== oprL, Peptidoglycan-associated protein, Pseudomonas aeruginosa ==

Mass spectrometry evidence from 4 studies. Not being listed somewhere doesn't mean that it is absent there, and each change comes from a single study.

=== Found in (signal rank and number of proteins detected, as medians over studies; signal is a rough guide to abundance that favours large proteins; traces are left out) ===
• pellicle biofilm	rank 100 of 1800 (1 study)

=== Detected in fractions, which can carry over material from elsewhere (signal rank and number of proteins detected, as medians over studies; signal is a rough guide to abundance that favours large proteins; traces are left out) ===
• cultured cells, outer membrane	rank 13 of 490 (1 study)
• cultured cells, polyphosphate granule-enriched pellet	rank 190 of 720 (1 study)

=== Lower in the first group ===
• Pseudomonas aeruginosa UCBPP-PA14 cells in MOPS minimal medium | transition to carbon starvation (immediately after switch) vs 48 h nitrogen starvation | 3.2× (n=4)
• Pseudomonas aeruginosa UCBPP-PA14 cells in MOPS minimal medium | 24 h carbon starvation (after nitrogen starvation) vs 48 h nitrogen starvation | 3.4× (n=4)
• Pseudomonas aeruginosa UCBPP-PA14 cells in MOPS minimal medium | nutrient-replete growth vs 48 h nitrogen starvation | 4.2× (n=4)